Title: Rattus norvegicus Kif20b – Kinesin family member 20B

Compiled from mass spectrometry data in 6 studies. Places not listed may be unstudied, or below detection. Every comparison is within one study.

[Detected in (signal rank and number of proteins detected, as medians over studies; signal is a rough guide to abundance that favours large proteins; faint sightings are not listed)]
R28 cells | #660 of 4200 (1 study)
heart primordium | #1500 of 7200 (1 study)
primitive heart tube | #2100 of 7100 (1 study)
INS-1E cells | #3400 of 10000 (1 study)
INS-1 cells | #3500 of 5000 (1 study)

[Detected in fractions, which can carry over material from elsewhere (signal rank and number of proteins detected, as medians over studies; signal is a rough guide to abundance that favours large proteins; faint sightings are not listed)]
INS-1E cells, membranes | #1500 of 9300 (1 study)

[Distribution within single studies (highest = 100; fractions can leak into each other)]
fractions of INS-1E cells: membranes 100, whole 33, nucleus 32, cytoplasm 7

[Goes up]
rat RCS chondrosarcoma cells | Torin1 vs untreated, wild type | 2.2× (n=4)

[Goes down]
rat INS-1E insulinoma cells | thapsigargin 200 nM (24 h) vs untreated | 1.4× (n=2)

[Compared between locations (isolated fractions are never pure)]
Rattus norvegicus INS-1E cells | cytoplasm vs total lysate | 7.4× lower (n=3)
Rattus norvegicus INS-1E cells | membrane fraction vs total lysate | 2.4× higher (n=3)